OCA4, Protein OCA4 in Saccharomyces cerevisiae [P25366]

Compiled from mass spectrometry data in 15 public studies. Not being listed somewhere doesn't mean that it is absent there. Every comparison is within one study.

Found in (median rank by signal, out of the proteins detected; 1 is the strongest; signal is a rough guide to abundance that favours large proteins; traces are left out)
  cultured cells; no. 2400 of 4200 (10 studies, middle half 2100 to 2700)

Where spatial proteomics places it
  cytosol; yeast cells

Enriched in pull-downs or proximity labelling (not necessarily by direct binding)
  cobalt-affinity pull-downs from UV-irradiated Saccharomyces cerevisiae W303 cells | His-Hsc82 pull-down vs untagged strain pull-down | 2.3-fold (n=3)

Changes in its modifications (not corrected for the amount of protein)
  S291 phosphorylation (P25366): Saccharomyces cerevisiae cells grown in synthetic dextrose complete medium | rapamycin for 1 h vs untreated, in npr1 deletion cells | 1.5-fold higher (n=3)
  S291 phosphorylation (P25366): Saccharomyces cerevisiae wild-type cells grown in synthetic dextrose complete medium | nitrogen starvation vs exponential growth, wild type | 1.9-fold lower (n=6)
  S291 phosphorylation (P25366): Saccharomyces cerevisiae BY4741 cells | starvation vs exponential growth | 10-fold higher (n=2)